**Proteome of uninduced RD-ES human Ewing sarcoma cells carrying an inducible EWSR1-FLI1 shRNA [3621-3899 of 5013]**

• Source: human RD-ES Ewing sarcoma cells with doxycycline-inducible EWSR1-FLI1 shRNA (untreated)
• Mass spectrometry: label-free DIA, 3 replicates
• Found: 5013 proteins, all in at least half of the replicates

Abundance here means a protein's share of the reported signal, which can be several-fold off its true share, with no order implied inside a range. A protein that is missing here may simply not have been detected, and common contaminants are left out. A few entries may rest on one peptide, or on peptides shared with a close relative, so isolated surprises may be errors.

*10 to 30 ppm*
• ALKAL2
• AMFR
• AMPD3
• ASCC2
• ATP2A3
• ATP5MJ
• BRCA1
• BRD2
• BRD3
• CASP6
• CASP8
• CCDC150
• CCNK
• CDC20
• CDC23
• CDH11
• CILP
• COMMD7
• CUX1
• DCAF1
• DCK
• DEGS1
• DYNLRB1
• EIF4E2
• EMC7
• EMILIN1
• ERG28
• FAM118B
• FBXO7
• FCGRT
• FER
• FNBP4
• FRMD4A
• GALNS
• GCA
• GINS4
• GLA
• GOSR1
• GPN1
• GPRIN1
• GRK2
• H1-0
• HERC2
• HMGCL
• IBA57
• IFIT5
• IFT27
• ISOC1
• LAMTOR2
• LPCAT2
• LRRC8A
• MECP2
• MEST
• MMAB
• MRPL48
• MRPS14
• MTFP1
• MYADM
• NME7
• NNMT
• NOP9
• NSD3
• OSBPL10
• PIK3CD
• POFUT2
• PRPF38B
• PTDSS1
• PTGR1
• PTPN9
• RAB12
• RAD18
• RFX1
• RIMOC1
• RNF123
• SLC7A6
• SNRNP27
• SOD2
• SPC25
• SPTLC2
• STOM
• SUZ12
• SYNGR2
• TFB1M
• TMEM70
• TPBG
• TPP1
• TRUB1
• TSC22D4
• TTK
• UBE2J1
• VKORC1
• VPS11
• VPS35L
• WDR76
• XRCC1
• YIF1B
• ZCRB1
• ZNF593

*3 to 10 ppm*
• ABHD12
• ABHD16A
• ACP2
• ACTG1
• AGMAT
• AGRN
• AKAP1
• AKT1S1
• ANKMY2
• ARMC1
• ARRB1
• ASAH1
• ASL
• BACC1
• BUD13
• C5orf24
• CCDC137
• CCNA2
• CD320
• CD47
• CEP131
• CHUK
• CNPY3
• COMMD3
• COPS7A
• CPQ
• CPSF4
• CRBN
• CSTB
• CYB5A
• DDR2
• DDT
• DDX55
• DNAJC1
• DPCD
• DYNLL2
• ECE1
• EGLN1
• EHD3
• EIPR1
• ELMO1
• ELOA
• EML1
• EPHB1
• EPN2
• FAM114A2
• FAM76A
• FCSK
• FIS1
• FKBP7
• FLT1
• FRAS1
• FTL
• GALE
• GAN
• GNAS
• GPC4
• GTF2F2
• HIKESHI
• HKDC1
• HMCES
• HPF1
• IAH1
• INCENP
• INPP5D
• INTS13
• IRS2
• ISY1
• L2HGDH
• LDLR
• LEO1
• LIG3
• LIMS1
• LRSAM1
• LSM1
• MARF1
• MED20
• METTL14
• MEX3A
• MGA
• MGAT1
• MGST1
• MPZL1
• MRM3
• MRPL18
• MRPL20
• MRPL34
• MRPL55
• MSTO1
• MT-ND5
• MYO1G
• NAA20
• NDUFB3
• NEDD4
• NEK10
• NFU1
• NFYA
• NOTCH2
• NPTN
• NSUN5
• NT5DC2
• NUDCD2
• NUP54
• PANK4
• PCK2
• PDCD2
• PDCL
• PDE4DIP
• PEX14
• PEX6
• PIH1D1
• PIP5K1A
• PITPNM1
• PLEKHA7
• PLOD2
• PLP2
• PPOX
• PREPL
• PRKAR1B
• PRKD1
• PTPRS
• PUDP
• PYGL
• Q6ZSR9 Uncharacterized protein FLJ45252
• RBBP9
• RELCH
• RHOT1
• RPF1
• RPP40
• RPS21
• RPS27L
• RRAS2
• RWDD1
• SARM1
• SCPEP1
• SDC2
• SERPINA5
• SFSWAP
• SHTN1
• SIN3A
• SIRT1
• SKP2
• SLC4A1
• SMPD4
• SNX8
• SOWAHC
• SPRYD4
• SRA1
• STXBP5
• SUMF2
• SVIL
• TBC1D2
• TGM2
• THY1
• TLR8
• TM9SF1
• TMEM167A
• TMEM222
• TMUB1
• TPMT
• TRAFD1
• TRAPPC8
• TRIM21
• TRIM23
• TRIM27
• TTI1
• TTYH3
• TUT4
• UBAC1
• UBE2A
• UBE2H
• UBQLN2
• UHRF2
• USP34
• VAMP2
• VPS33B
• YAP1
• YY1
• ZC3H13
• ZC3H4
• ZMYND11